# COL4A5 (Collagen type IV alpha 5 chain) in Sus scrofa [A0A287A007]

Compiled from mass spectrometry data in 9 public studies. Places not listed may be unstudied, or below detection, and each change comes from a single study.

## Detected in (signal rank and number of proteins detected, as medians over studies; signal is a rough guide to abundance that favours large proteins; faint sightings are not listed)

• cartilage	rank 21 of 54 (1 study)
• lung	rank 200 of 2800 (2 studies, 170 to 230)
• pancreas	rank 620 of 6900 (1 study)
• artery	rank 580 of 2100 (1 study)
• liver	rank 2000 of 5600 (1 study)
• endometrium	rank 2400 of 5100 (1 study)
• lung lower lobe	rank 2100 of 3200 (1 study)
• caudate nucleus	rank 3100 of 5100 (1 study)

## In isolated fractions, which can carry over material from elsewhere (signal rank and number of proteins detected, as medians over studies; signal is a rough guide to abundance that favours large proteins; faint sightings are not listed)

• artery, decellularized extracellular matrix	rank 560 of 2400 (1 study)